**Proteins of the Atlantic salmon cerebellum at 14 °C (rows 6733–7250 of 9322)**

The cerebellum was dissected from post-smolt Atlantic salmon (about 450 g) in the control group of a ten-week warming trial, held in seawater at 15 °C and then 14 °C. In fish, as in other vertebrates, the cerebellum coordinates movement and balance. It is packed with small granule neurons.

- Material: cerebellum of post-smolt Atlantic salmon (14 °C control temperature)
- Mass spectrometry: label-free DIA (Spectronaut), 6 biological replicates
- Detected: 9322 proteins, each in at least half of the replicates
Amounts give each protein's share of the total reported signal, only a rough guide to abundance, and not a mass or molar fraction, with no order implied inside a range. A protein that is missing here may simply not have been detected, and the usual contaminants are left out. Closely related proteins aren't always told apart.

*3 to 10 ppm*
- 7B2 Neuroendocrine protein 7B2
- AB14B Abhydrolase domain-containing protein 14B
- ABCF2 ATP-binding cassette sub-family F member 2
- acad8 Isobutyryl-CoA dehydrogenase, mitochondrial
- acsl4 Long-chain-fatty-acid--CoA ligase 4 isoform X1
- acy1 N-acyl-aliphatic-L-amino acid amidohydrolase
- adss1b Adenylosuccinate synthetase isozyme 1 B
- ak4 Adenylate kinase 4, mitochondrial
- aktip AKT-interacting protein
- ankrd29 Ankyrin repeat domain 29
- apbb2 Amyloid beta A4 precursor protein-binding family B member 2 isoform X1
- aplf Aprataxin and PNK-like factor isoform X1
- arf1l ADP-ribosylation factor
- arfgef2 Brefeldin A-inhibited guanine nucleotide-exchange protein 2 isoform X1
- atg4c Cysteine protease
- babam1 BRISC and BRCA1-A complex member 1
- BRD2 Bromodomain-containing protein 2
- brd8 Bromodomain-containing protein 8 isoform X1
- cabin1 Calcineurin-binding protein cabin-1 isoform X1
- cc001 CC001 protein isoform X1
- ccdc127 Coiled-coil domain-containing protein 127
- ccdc25 Coiled-coil domain-containing protein 25
- ccdc47 PAT complex subunit CCDC47
- ccdc93 Coiled-coil domain-containing protein 93
- CCS Superoxide dismutase copper chaperone
- CDKAL tRNA-t(6)A37 methylthiotransferase
- chga Chromogranin-A isoform X1
- CI046 C9orf46
- ckap5 Cytoskeleton-associated protein 5
- CL005 fructose-2,6-bisphosphate 2-phosphatase
- CNPY1 Canopy-1
- COMD1 COMM domain-containing protein 1
- cpsf7 Cleavage and polyadenylation specificity factor subunit 7 isoform X1
- crbn Protein cereblon
- cssa04h17orf85 Nuclear cap-binding protein subunit 3
- cssa25h3orf38 Uncharacterized protein C3orf38 homolog isoform X1
- CXB1 Gap junction protein
- DDX41 RNA helicase
- dpp7 Dipeptidyl peptidase 2
- DTBP1 Dysbindin
- ears2 Probable glutamate--tRNA ligase, mitochondrial
- ecsit Evolutionarily conserved signaling intermediate in Toll pathway, mitochondrial
- Ef-1g Elongation factor 1 gamma
- EHD4 EH domain-containing protein 4
- elmo1 Engulfment and cell motility protein 1 isoform X1
- emb Embigin isoform X1
- epha7 receptor protein-tyrosine kinase
- EXOC8 Exocyst complex component 8
- FABD Malonyl CoA-acyl carrier protein transacylase, mitochondrial
- fam175b BRISC complex subunit Abro1 isoform X1
- fam65b Protein FAM65B isoform X1
- fam73b Protein FAM73B isoform X1
- fbx42 F-box only protein 42 isoform X1
- fbxw12 F-box/WD repeat-containing protein 12
- fdft1 Squalene synthase
- fen1 Flap endonuclease 1
- FEZ1 Fasciculation and elongation protein zeta-1
- fgfr2 Fibroblast growth factor receptor
- fig4 Polyphosphoinositide phosphatase
- focad Focadhesin isoform X1
- fuk L-fucose kinase
- gak Cyclin-G-associated kinase isoform X1
- galns N-acetylgalactosamine-6-sulfatase
- GALT2 Polypeptide N-acetylgalactosaminyltransferase
- GGPPS Geranylgeranyl pyrophosphate synthetase
- glmn Glomulin isoform X1
- gmpr GMP reductase
- gpr158 Probable G-protein coupled receptor 158
- gstz1 maleylacetoacetate isomerase
- gtf2f1 Transcription initiation factor IIF subunit alpha
- hat1 Histone acetyltransferase type B catalytic subunit
- hddc2 5'-deoxynucleotidase HDDC2
- hectd1 E3 ubiquitin-protein ligase
- hivep2 Transcription factor HIVEP2
- hlcs Biotin--protein ligase isoform X1
- I2BP1 Interferon regulatory factor 2-binding protein 1
- igbp1 Immunoglobulin-binding protein 1
- igf1r Tyrosine-protein kinase receptor
- ikbkap Elongator complex protein 1
- INT4 Integrator complex subunit 4
- ints8 Integrator complex subunit 8 isoform X1
- K0415 AP-5 complex subunit zeta-1
- k6pp ATP-dependent 6-phosphofructokinase
- KAD6 Adenylate kinase isoenzyme 6
- kiaa1211 Capping protein inhibiting regulator of actin dynamics isoform X2
- kiaa1217 Sickle tail protein homolog isoform X1
- KPTN Kaptin
- ldah Lipid droplet-associated hydrolase
- lmtk3 Serine/threonine-protein kinase LMTK3 isoform X1
- LOC100194703 Transposase-like
- LOC100196653 Testis enhanced gene transcript (BAX inhibitor 1) isoform X1
- LOC100196662 Serine (Or cysteine) proteinase inhibitor clade E, nexin, plasminogen activator inhibitor type 1-like
- LOC100286503 Tensin-1 isoform X1
- LOC101448032 Alpha-mannosidase
- LOC106560416 Ubiquitin carboxyl-terminal hydrolase CYLD-like
- LOC106560436 Protein ERGIC-53-like
- LOC106560490 Dedicator of cytokinesis protein 7-like
- LOC106561098 Lactadherin-like isoform X1
- LOC106561360 Protein C12orf4 homolog isoform X1
- LOC106561768 Tight junction protein ZO-1-like
- LOC106561990 Cadherin-8-like isoform X1
- LOC106562346 La-related protein 6-like
- LOC106562367 Tubby-like protein
- LOC106562387 Ubiquitin carboxyl-terminal hydrolase CYLD
- LOC106562526 Lactadherin-like isoform X1
- LOC106562619 Ras GTPase-activating-like protein IQGAP1
- LOC106562668 Very-long-chain (3R)-3-hydroxyacyl-CoA dehydratase
- LOC106562779 Secretory carrier-associated membrane protein
- LOC106563221 Protein turtle homolog A-like isoform X1
- LOC106563260 Nuclear pore complex protein Nup214-like isoform X1
- LOC106563613 U3 small nucleolar RNA-associated protein 14 homolog A-like
- LOC106563705 Sodium/hydrogen exchanger
- LOC106564442 Protein phosphatase 1 regulatory subunit 29-like
- LOC106564444 Protein DGCR14-like
- LOC106564794 V-type proton ATPase subunit a
- LOC106564933 Protein phosphatase 1 regulatory subunit
- LOC106565050 Endoplasmic reticulum-Golgi intermediate compartment protein
- LOC106565133 Msx2-interacting protein-like isoform X1
- LOC106565184 Ubiquitin-associated protein 2-like isoform X1
- LOC106565248 Copine-9-like isoform X1
- LOC106565587 protein polybromo-1-like
- LOC106565592 Disco-interacting protein 2 homolog B-A-like isoform X1
- LOC106565596 Methyltransferase-like protein 7A
- LOC106565653 Protein PRRC2B-like isoform X1
- LOC106565665 Transporter
- LOC106565798 Cadherin-4-like isoform X1
- LOC106565841 Membrane-associated guanylate kinase, WW and PDZ domain-containing protein 1-like isoform X1
- LOC106565968 Phenylalanine--tRNA ligase, mitochondrial-like
- LOC106566316 Uncharacterized protein
- LOC106566415 Copine-5-like
- LOC106566534 Complement C1q tumor necrosis factor-related protein 3-like
- LOC106566592 YTH domain-containing family protein
- LOC106566627 Arf-GAP with SH3 domain, ANK repeat and PH domain-containing protein 2-like isoform X1
- LOC106566639 Glutamine-rich protein 1-like isoform X1
- LOC106566804 Tyrosine-protein kinase
- LOC106566912 Ankyrin repeat and SAM domain-containing protein 1A-like isoform X1
- LOC106566941 Mitochondrial carrier homolog 1-like isoform X1
- LOC106566971 Far upstream element-binding protein 3-like isoform X1
- LOC106567076 Phosphatidylinositol 5-phosphate 4-kinase type-2 gamma
- LOC106567158 Plexin-A2-like
- LOC106567235 G-patch domain and KOW motifs-containing protein
- LOC106567260 DnaJ homolog subfamily C member 11-like isoform X1
- LOC106567425 Tetratricopeptide repeat protein 1-like
- LOC106567492 Glucocorticoid receptor
- LOC106567662 Syntaxin-1A isoform X1
- LOC106567664 Rab5 GDP/GTP exchange factor-like
- LOC106567671 E3 ubiquitin-protein ligase CBL
- LOC106567724 Tenascin-like isoform X1
- LOC106567846 THO complex subunit 2
- LOC106568002 Arginine--tRNA ligase, cytoplasmic
- LOC106568303 Kinesin-like protein
- LOC106568336 Soluble lamin-associated protein of 75 kDa-like isoform X1
- LOC106568584 Paralemmin-2-like
- LOC106568661 Tetratricopeptide repeat protein 19, mitochondrial-like
- LOC106568821 Receptor-type tyrosine-protein phosphatase N2-like isoform X1
- LOC106568925 Protein phosphatase 1L
- LOC106568989 Transcription initiation factor IIB
- LOC106569067 Laminin subunit gamma-1-like
- LOC106569208 Collagen alpha-1(XVIII) chain-like isoform X1
- LOC106569216 Exocyst complex component 3-like
- LOC106569218 Cullin-1-like
- LOC106570014 Adenylate kinase 2, mitochondrial
- LOC106570064 Chloride intracellular channel protein
- LOC106570101 Tripartite motif-containing protein 46-like isoform X1
- LOC106570105 Ephrin-A1-like
- LOC106570369 Protein GPR107-like
- LOC106570524 Tax1-binding protein 1 homolog A-like
- LOC106570752 ubiquitinyl hydrolase 1
- LOC106570897 methenyltetrahydrofolate cyclohydrolase
- LOC106571224 Protein FAM177A1-like isoform X1
- LOC106571302 Nucleoporin Nup43-like
- LOC106571483 28S ribosomal protein S18a, mitochondrial-like
- LOC106571501 Nuclear receptor coactivator 7-like isoform X1
- LOC106571761 Golgi resident protein GCP60-like isoform X1
- LOC106571805 Long-chain fatty acid transport protein 6-like isoform X1
- LOC106572178 Polypeptide N-acetylgalactosaminyltransferase 16-like
- LOC106572275 acylaminoacyl-peptidase
- LOC106572634 Fibrous sheath CABYR-binding protein-like isoform X1
- LOC106572712 Neural cell adhesion molecule L1-like isoform X1
- LOC106572753 Eukaryotic translation initiation factor 4B-like isoform X1
- LOC106572806 Filaggrin-2-like
- LOC106572836 SRSF protein kinase 1-like isoform X1
- LOC106573324 Guanine nucleotide-binding protein G(I) subunit alpha-1-like
- LOC106573420 Tetraspanin
- LOC106573430 IQ motif and SEC7 domain-containing protein 3-like isoform X1
- LOC106573651 sphingomyelin phosphodiesterase
- LOC106573725 UPF0183 protein C16orf70 homolog isoform X1
- LOC106573983 TBC1 domain family member 23-like
- LOC106574114 Protein XRP2
- LOC106574144 Mitofusin-1-like
- LOC106574324 ATP-binding cassette sub-family B member 6
- LOC106574331 Muscleblind-like protein 2a isoform X1
- LOC106574363 Ras-associated and pleckstrin homology domains-containing protein 1-like
- LOC106574492 inositol-3-phosphate synthase
- LOC106575122 Neural cell adhesion molecule 2-like isoform X1
- LOC106575166 RNA-binding motif, single-stranded-interacting protein 1-like isoform X1
- LOC106575187 CLIP-associating protein 1-like isoform X1
- LOC106575371 Phosphatidylinositol 4-phosphate 5-kinase type-1 alpha-like
- LOC106575396 Uncharacterized protein C1orf43-like isoform X3
- LOC106575514 Prostaglandin F2 receptor negative regulator-like
- LOC106575667 Importin-5-like
- LOC106575761 CCR4-NOT transcription complex subunit 10
- LOC106576123 Pleckstrin homology domain-containing family A member 5-like isoform X1
- LOC106576205 Filamin-C-like
- LOC106576329 Liprin-alpha-2-like isoform X1
- LOC106576390 Oocyte zinc finger protein XlCOF22-like
- LOC106576708 Uncharacterized protein LOC106576708
- LOC106576794 TATA-binding protein-associated factor 172-like
- LOC106576802 Regulator of microtubule dynamics protein 2-like isoform X1
- LOC106577310 Protein FAM196A-like isoform X1
- LOC106577539 Neurexin-2-like isoform X2
- LOC106577793 Kin of IRRE-like protein 1 isoform X1
- LOC106577895 Neurosecretory protein VGF-like
- LOC106577918 Uncharacterized protein C7orf43 homolog
- LOC106578219 Coiled-coil domain-containing protein 171-like
- LOC106578534 Mitochondrial folate transporter/carrier-like
- LOC106578677 Arf-GAP with SH3 domain, ANK repeat and PH domain-containing protein 1-like isoform X1
- LOC106578779 Protein MEMO1
- LOC106579303 Syntaxin-4-like
- LOC106579321 Unconventional myosin-Id-like
- LOC106579528 Ribosome biogenesis regulatory protein
- LOC106579827 Nitric oxide synthase, brain-like
- LOC106579878 Serine/threonine-protein phosphatase 2A 55 kDa regulatory subunit B
- LOC106579947 Translational activator GCN1-like
- LOC106579996 peptidylprolyl isomerase
- LOC106580040 Lysosome membrane protein 2-like isoform X1
- LOC106580051 Phosphodiesterase
- LOC106580079 Ubiquitin-associated protein 2-like isoform X1
- LOC106580371 Rho guanine nucleotide exchange factor 2-like isoform X1
- LOC106580373 Probable E3 ubiquitin-protein ligase HECTD4 isoform X1
- LOC106580666 Endothelin-converting enzyme 2-like isoform X1
- LOC106580752 CAP-Gly domain-containing linker protein 3-like isoform X1
- LOC106580786 Unconventional myosin-Ic-like isoform X2
- LOC106580829 Zinc finger FYVE domain-containing protein 1-like
- LOC106580865 Zinc finger CCCH domain-containing protein 4-like
- LOC106581027 Breast carcinoma-amplified sequence 3-like
- LOC106581162 Protein Smaug homolog 2-like isoform X1
- LOC106581335 Integrin-linked protein kinase
- LOC106581404 PCTP-like protein
- LOC106581512 Aldehyde dehydrogenase
- LOC106581602 Nectin-1-like
- LOC106581691 HECT-type E3 ubiquitin transferase
- LOC106581913 RING-type E3 ubiquitin transferase
- LOC106582019 Guanine nucleotide exchange factor DBS-like isoform X1
- LOC106582151 WD repeat-containing protein mio-like
- LOC106582389 NEDD8-conjugating enzyme UBE2F-like
- LOC106582508 DnaJ homolog subfamily B member 6-like
- LOC106582707 Metabotropic glutamate receptor 4-like isoform X1
- LOC106583012 Guanine nucleotide-binding protein-like 3
- LOC106583027 Mitogen-activated protein kinase kinase kinase 5-like
- LOC106583158 Extended synaptotagmin-1-like isoform X1
- LOC106583316 Sodium/potassium-transporting ATPase subunit alpha
- LOC106583349 Protein canopy homolog 2-like
- LOC106583419 procollagen-proline 3-dioxygenase
- LOC106583629 Plexin-B1-like isoform X1
- LOC106583779 Phosphatidate cytidylyltransferase, mitochondrial
- LOC106584165 RRP15-like protein
- LOC106584305 F-box-like/WD repeat-containing protein TBL1XR1 isoform X1
- LOC106584312 Paired amphipathic helix protein Sin3b-like isoform X1
- LOC106584389 Alpha/beta hydrolase domain-containing protein 17A-like isoform X1
- LOC106584500 Protein MON2 homolog
- LOC106584534 Golgi apparatus protein 1
- LOC106584625 Small acidic protein
- LOC106584812 Protein groucho-2-like
- LOC106584891 Tight junction protein ZO-2-like isoform X1
- LOC106585031 28S ribosomal protein S36, mitochondrial-like isoform X1
- LOC106585112 Erlin-2-like isoform X1
- LOC106585139 Rab-like protein 6 isoform X1
- LOC106585243 non-specific serine/threonine protein kinase
- LOC106585282 CAP-Gly domain-containing linker protein 1-like isoform X1
- LOC106585294 Rabphilin-3A-like
- LOC106585399 Lipocalin-like
- LOC106585527 RIMS-binding protein 2-like
- LOC106585541 Collagen alpha-6(VI) chain-like
- LOC106585734 Lysosome membrane protein 2-like
- LOC106586262 Dedicator of cytokinesis protein 9-like isoform X1
- LOC106586394 Signal transducing adapter molecule 2-like
- LOC106586460 SEC14 domain and spectrin repeat-containing protein 1-like isoform X1
- LOC106586922 DnaJ homolog subfamily B member 6-like
- LOC106586946 Ras-associated and pleckstrin homology domains-containing protein 1-like
- LOC106587183 Glycine cleavage system H protein
- LOC106587266 Cytoplasmic tRNA 2-thiolation protein 2
- LOC106587506 Caprin-1-like isoform X2
- LOC106587509 sn-1-specific diacylglycerol lipase
- LOC106587968 Cadherin-related family member 5-like
- LOC106587985 NAD(P)H dehydrogenase [quinone] 1-like
- LOC106588035 Tubulin polymerization-promoting protein family member 3-like
- LOC106588187 Regulation of nuclear pre-mRNA domain-containing protein 2-like
- LOC106588237 Sodium channel subunit beta-1-like
- LOC106588611 Nuclear migration protein nudC
- LOC106588658 Nuclear inhibitor of protein phosphatase 1-like
- LOC106588758 gamma-glutamylcyclotransferase
- LOC106589157 CUB and sushi domain-containing protein 2-like
- LOC106589319 SRC kinase signaling inhibitor 1-like isoform X1
- LOC106589909 Ribosome-binding protein 1-like isoform X1
- LOC106589924 CB1 cannabinoid receptor-interacting protein 1
- LOC106590126 GTPase IMAP family member 4-like
- LOC106590161 Progressive ankylosis protein homolog B-like isoform X1
- LOC106590176 Retinoic acid receptor responder protein 2
- LOC106590364 Serine/threonine-protein kinase RIO3
- LOC106590432 5'-AMP-activated protein kinase subunit gamma-2-like isoform X1
- LOC106590443 Phospholipid-transporting ATPase
- LOC106590630 F-box/SPRY domain-containing protein 1
- LOC106590661 Eyes absent homolog
- LOC106591029 Ankyrin-3-like
- LOC106591332 Calcium/calmodulin-dependent protein kinase type II delta chain-like
- LOC106591406 Microtubule-associated tumor suppressor candidate 2-like
- LOC106591425 Serine hydroxymethyltransferase
- LOC106591935 FK506-binding protein-like
- LOC106591944 Secretogranin-2-like
- LOC106592319 Low-density lipoprotein receptor-related protein 1-like
- LOC106592324 Annexin
- LOC106593396 Neuroblastoma-amplified sequence-like
- LOC106593443 fructose-bisphosphatase
- LOC106593974 Sodium/calcium exchanger 3-like
- LOC106594168 Cytochrome P450 3A27
- LOC106594326 Protein FAM135A-like
- LOC106594447 UDP-glucose 6-dehydrogenase-like
- LOC106594938 NUAK family SNF1-like kinase 1
- LOC106595029 NACHT, LRR and PYD domains-containing protein 1-like
- LOC106595310 Isocitrate dehydrogenase
- LOC106595400 Protein NLRC3-like
- LOC106595666 Huntingtin-like
- LOC106595912 RAD50-interacting protein 1-like
- LOC106596114 Coiled-coil domain-containing protein 127 isoform X1
- LOC106596415 TRPM8 channel-associated factor homolog
- LOC106597163 Glutamate receptor-interacting protein 1-like
- LOC106598067 Paraoxonase
- LOC106598827 Receptor-interacting serine/threonine-protein kinase 2-like isoform X1
- LOC106599130 Lipid phosphate phosphatase-related protein type 4-like isoform X1
- LOC106599369 Target of EGR1 protein 1-like
- LOC106599552 CCR4-NOT transcription complex subunit 2-like
- LOC106599711 Desmoglein-2-like
- LOC106599721 adenylate cyclase
- LOC106599757 Adhesion G protein-coupled receptor L2-like isoform X1
- LOC106600559 Neurocan core protein-like
- LOC106600742 Protein spinster homolog 1-like
- LOC106600922 Bromodomain-containing protein 4-like isoform X1
- LOC106601056 Contactin-associated protein 1-like
- LOC106601113 Ubiquitin domain-containing protein UBFD1-like isoform X1
- LOC106601319 HMG box-containing protein 4-like
- LOC106601418 Butyrophilin subfamily 1 member A1-like isoform X1
- LOC106601484 Forkhead box protein K2-like isoform X1
- LOC106601569 Syntaxin-binding protein 6-like isoform X1
- LOC106601607 STE20-related kinase adapter protein alpha-like isoform X1
- LOC106601709 Pyridoxal-dependent decarboxylase domain-containing protein 1-like isoform X1
- LOC106601852 Striatin-3-like
- LOC106602151 UPF0462 protein C4orf33 homolog
- LOC106602884 Junctional adhesion molecule A
- LOC106602907 Transcription elongation factor spt6
- LOC106603334 Plastin-3
- LOC106603350 39S ribosomal protein L48, mitochondrial-like isoform X2
- LOC106603355 AFG1 like ATPase a isoform X1
- LOC106603656 DNA (cytosine-5-)-methyltransferase
- LOC106603809 Protein transport protein Sec24A-like isoform X1
- LOC106603816 Serine/threonine-protein phosphatase
- LOC106603827 NACHT, LRR and PYD domains-containing protein 3-like
- LOC106603832 Solute carrier family 22 member 5-like isoform X1
- LOC106603924 Glutamate receptor 1-like isoform X1
- LOC106604062 Inhibitor of apoptosis protein-like isoform X1
- LOC106604087 Plastin-3-like
- LOC106604152 Annexin
- LOC106604316 RUN and FYVE domain-containing protein 1-like isoform X1
- LOC106604436 Lysosome-associated membrane glycoprotein 2-like isoform X1
- LOC106604622 Protocadherin Fat 4-like
- LOC106604779 Solute carrier family 25 member 51-like
- LOC106604865 Serine/threonine-protein phosphatase 2A 55 kDa regulatory subunit B
- LOC106604986 Plectin-like
- LOC106605016 Alpha-galactosidase
- LOC106605129 MAP7 domain-containing protein 1-like isoform X1
- LOC106605416 Aromatic-L-amino-acid decarboxylase-like
- LOC106605752 Brain-specific angiogenesis inhibitor 1-associated protein 2
- LOC106605802 Regulation of nuclear pre-mRNA domain-containing protein 2-like
- LOC106605949 Tyrosine-protein phosphatase non-receptor type 3-like
- LOC106606009 Protein S100
- LOC106606057 Anoctamin
- LOC106606157 Lysophosphatidylcholine acyltransferase 1-like
- LOC106606200 COP9 signalosome complex subunit 1-like isoform X1
- LOC106606516 Glycerophosphodiester phosphodiesterase 1-like
- LOC106606609 Mitochondrial thiamine pyrophosphate carrier-like
- LOC106606768 Voltage-dependent P/Q-type calcium channel subunit alpha-1A-like
- LOC106606772 Long-chain fatty acid transport protein 1-like
- LOC106607321 SRC kinase signaling inhibitor 1-like isoform X1
- LOC106607338 integrator complex subunit 1-like
- LOC106607427 Procollagen galactosyltransferase 1-like
- LOC106607726 NADH dehydrogenase [ubiquinone] 1 alpha subcomplex assembly factor 4
- LOC106607797 Plasminogen
- LOC106607891 Centrosomal protein of 170 kDa protein B-like isoform X1
- LOC106608054 Trichohyalin-like
- LOC106608065 Lysosome-associated membrane glycoprotein 5-like
- LOC106608321 Translation initiation factor eIF-2B subunit delta-like
- LOC106608403 High mobility group protein B2-like
- LOC106608435 Uncharacterized protein LOC106608435
- LOC106608443 Zinc finger protein 638-like
- LOC106608870 UPF0687 protein C20orf27 homolog
- LOC106608927 Echinoderm microtubule-associated protein-like 1 isoform X1
- LOC106608997 Probable low-specificity L-threonine aldolase 2
- LOC106609146 UPF0606 protein KIAA1549-like
- LOC106609204 Zinc finger protein 800-like
- LOC106609299 Filamin-C-like isoform X1
- LOC106609565 Ankyrin repeat and sterile alpha motif domain-containing protein 1B-like
- LOC106610228 Casein kinase I isoform delta-B isoform X1
- LOC106610280 General vesicular transport factor p115-like isoform X1
- LOC106610343 Calcium uniporter protein
- LOC106610663 YTH domain-containing family protein
- LOC106610664 peptide-methionine (S)-S-oxide reductase
- LOC106610680 SH3 and cysteine-rich domain-containing protein-like
- LOC106610685 Peptidase M20 domain-containing protein 2
- LOC106610690 Sorting nexin-14-like isoform X1
- LOC106610942 Transmembrane protein KIAA1109 homolog isoform X1
- LOC106611071 Regulator of G-protein signaling 6-like isoform X1
- LOC106611536 Protein farnesyltransferase/geranylgeranyltransferase type-1 subunit alpha-like
- LOC106611592 Sorting nexin
- LOC106611633 Protein transport protein Sec24B-like isoform X1
- LOC106611674 Selenoprotein H-like
- LOC106611706 Diacylglycerol kinase
- LOC106611816 Testican-1-like isoform X1
- LOC106612015 Long-chain-fatty-acid--CoA ligase
- LOC106612075 ATP-binding cassette sub-family A member 5-like isoform X1
- LOC106612453 Dedicator of cytokinesis protein 10-like isoform X1
- LOC106612652 Bleomycin hydrolase
- LOC106612687 Calpain small subunit 1-like
- LOC106613070 Heat shock 70 kDa protein 13
- LOC106613083 A-kinase anchor protein 1, mitochondrial-like isoform X1
- LOC106613311 Aldehyde dehydrogenase
- LOC106613323 Signal recognition particle receptor subunit beta
- LOC106613655 Coiled-coil domain-containing protein 124-like
- LOC106613852 Ryanodine receptor 2-like
- LOC106613886 Formin-binding protein 1-like isoform X1
- LOC106613901 Epidermal growth factor receptor substrate 15-like isoform X1
- LOC106613947 Protein Hook homolog 1-like
- lxn Latexin isoform X1
- mcu Calcium uniporter protein
- MED18 Mediator of RNA polymerase II transcription subunit 18
- med24 Mediator of RNA polymerase II transcription subunit 24
- MGR2 Reactive oxygen species modulator 1
- MMUM Homocysteine S-methyltransferase
- MOSC1 MOSC domain-containing protein 1, mitochondrial
- MPRD Cation-dependent mannose-6-phosphate receptor
- MRE11 Double-strand break repair protein
- mrpl22 39S ribosomal protein L22, mitochondrial
- mrpl38 39S ribosomal protein L38, mitochondrial
- msh6 DNA mismatch repair protein
- msi1 RNA-binding protein Musashi homolog 1 isoform X1
- MTND Acireductone dioxygenase
- NCCRP-1 F-box only protein 50
- ndufv3 NADH dehydrogenase [ubiquinone] flavoprotein 3, mitochondrial
- nhsl2 NHS-like protein 2 isoform X1
- nit1 Nitrilase homolog 1
- nle1 Notchless protein homolog 1
- nlgn1 Neuroligin-1 isoform X1
- nup188 Nucleoporin NUP188 homolog
- ovca2 Esterase OVCA2
- OX2G OX-2 membrane glycoprotein
- P49946 Ferritin, heavy subunit
- paip1 Polyadenylate-binding protein-interacting protein 1
- pck2 phosphoenolpyruvate carboxykinase (GTP)
- pde4b Phosphodiesterase
- pdli2 PDZ and LIM domain protein 2 isoform X2
- pes1 Pescadillo homolog
- PGS2 Decorin
- pi4k2b Phosphatidylinositol 4-kinase type 2
- pin4 Peptidyl-prolyl cis-trans isomerase
- PISD Phosphatidylserine decarboxylase proenzyme, mitochondrial
- PK1IP p21-activated protein kinase-interacting protein 1-like
- prkaa2 Acetyl-CoA carboxylase kinase
- PRVB2 Parvalbumin beta 2
- ptpn9 Tyrosine-protein phosphatase non-receptor type 9 isoform X1
- rapgef2 Rap guanine nucleotide exchange factor 2 isoform X1
- raver2 Ribonucleoprotein PTB-binding 2 isoform X1
- rcn3 Reticulocalbin-3 isoform X1
- rig-I RNA helicase
- RL35 60S ribosomal protein L35
- RM01 39S ribosomal protein L1, mitochondrial
- rpl28 60S ribosomal protein L28
- RRFM Ribosome-recycling factor, mitochondrial
- ryr1 Ryanodine receptor 1 isoform X1
- sardh Sarcosine dehydrogenase, mitochondrial
- scn4a Sodium channel protein
- sept7 Septin
- SFXN2 Sidoreflexin
- slc39a10 Zinc transporter ZIP10 isoform X1
- snx15 Sorting nexin-15
- snx33 Sorting nexin
- sorbs2 Sorbin and SH3 domain-containing protein 2 isoform X1
- sorcs2 VPS10 domain-containing receptor SorCS2 isoform X1
- spa17 Sperm surface protein Sp17 isoform X1
- SRAC1 Protein SERAC1 isoform X1
- srbd1 S1 RNA-binding domain-containing protein 1 isoform X1
- SRP09 Signal recognition particle 9 kDa protein
- SRP19 Signal recognition particle 19 kDa protein
- SRP54 Signal recognition particle 54 kDa protein
- ST1S3 Sulfotransferase
- STX7 Syntaxin-7
- TAF12 Transcription initiation factor TFIID subunit 12
- tbc1d23 TBC1 domain family member 23
- tbce Tubulin-specific chaperone E
- THOC4 THO complex subunit 4
- thsd7a Thrombospondin type-1 domain-containing protein 7A
- tm205 Transmembrane protein 205
- tmem209 Transmembrane protein 209
- TMM43 Transmembrane protein 43
- tmtc3 dolichyl-phosphate-mannose--protein mannosyltransferase
- TRNT1 CCA tRNA nucleotidyltransferase 1, mitochondrial isoform X1
- trove2 60 kDa SS-A/Ro ribonucleoprotein
- tsen2 tRNA-splicing endonuclease subunit Sen2
- tubgcp3 Gamma-tubulin complex component
- U334 Probable UPF0334 kinase-like protein C1orf57
- ubap2l Ubiquitin-associated protein 2-like isoform X6
- UCK2 Uridine-cytidine kinase
- UTP18 U3 small nucleolar RNA-associated protein 18 homolog
- VPS25 Vacuolar protein-sorting-associated protein 25
- vps26b Vacuolar protein sorting-associated protein 26B
- wdr33 Pre-mRNA 3' end processing protein WDR33 isoform X1
- wdr92 WD repeat-containing protein 92 isoform X1
- ythdc1 YTH domain-containing family protein
- zic4 Zinc finger protein ZIC 4 isoform X1
- zmat2 Zinc finger matrin-type protein 2